Title: Akkermansia muciniphila Amuc_1258 Glutamine synthetase catalytic region

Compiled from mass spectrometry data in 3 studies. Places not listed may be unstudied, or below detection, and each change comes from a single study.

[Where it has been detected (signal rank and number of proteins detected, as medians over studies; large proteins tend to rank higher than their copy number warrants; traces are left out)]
cultured cells [no. 220 of 1100 (2 studies, 150 to 280)]
feces (Mus musculus with Bacteroides caecimuris with Akkermansia muciniphila) [no. 2700 of 3900 (1 study)]

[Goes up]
added Akkermansia muciniphila vs Bacteroides caecimuris alone, in control mice [feces of gnotobiotic mice colonized with Bacteroides caecimuris]: quantified only in wild type, +Akkermansia (n=6)